Title: Mus musculus Fam78a Protein FAM78A

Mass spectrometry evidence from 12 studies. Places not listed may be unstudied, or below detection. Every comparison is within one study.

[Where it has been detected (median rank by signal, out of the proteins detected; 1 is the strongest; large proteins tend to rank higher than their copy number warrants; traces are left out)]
* sperm | no. 1500 of 4200 (3 studies, 1300 to 2200)
* testis | no. 2300 of 5200 (3 studies, 1200 to 2400)
* CD4+ T cells | no. 4300 of 7400 (2 studies, 3700 to 5000)
* CD8 T cells | no. 4200 of 6600 (3 studies, 2700 to 4400)

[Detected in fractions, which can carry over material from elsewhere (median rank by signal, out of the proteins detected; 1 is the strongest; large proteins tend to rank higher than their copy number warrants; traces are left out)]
* T-cell blasts, T-cell immunological synaptosomes | no. 880 of 3300 (1 study)

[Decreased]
* primary CD4+ T cells from mice transduced with an empty vector | CD3/CD28 activation for 24 h vs non-stimulated, empty vector | 2x (n=4)
* primary CD4+ T cells from mice transduced with an empty vector | CD3/CD28 activation for 48 h vs non-stimulated, empty vector | 2.2x (n=4)
* CD8+ T cells from wild-type mice | CD3/CD28 stimulation for 48 h vs not stimulated, Foxk1 knockout | 2x (n=4)
* testes of adult mice | Mov10l1 conditional knockout vs littermate control | 3.9x (n=5)

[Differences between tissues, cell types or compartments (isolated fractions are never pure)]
* Mus musculus T-cell blasts | TIS vs parental cell lysate | 57x higher (n=3)
* Mus musculus T-cell blasts | exosomes vs parental cell lysate | 9.4x higher (n=3)